Title: Mus musculus Cdcp3 (Putative DMBT1-like protein)

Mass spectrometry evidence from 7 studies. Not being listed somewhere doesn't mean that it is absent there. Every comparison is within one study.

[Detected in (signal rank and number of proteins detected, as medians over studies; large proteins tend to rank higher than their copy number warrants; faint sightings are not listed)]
prostate  rank 310 of 3100 (2 studies, 170 to 460)
urine  rank 520 of 1200 (2 studies, 190 to 860)
saliva  rank 1100 of 2200 (1 study)

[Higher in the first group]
prostate tissue of mice | hormone pellet (8 weeks) vs untreated | 5-fold (n=7)
tears of adult male mice | Pax6+/- mutant vs Pax6+/+ control, basal tears | 3.4-fold (n=5)

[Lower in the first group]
tear fluid of C57BL/6 mice | female vs male, in young mice | quantified only in young male (n=9)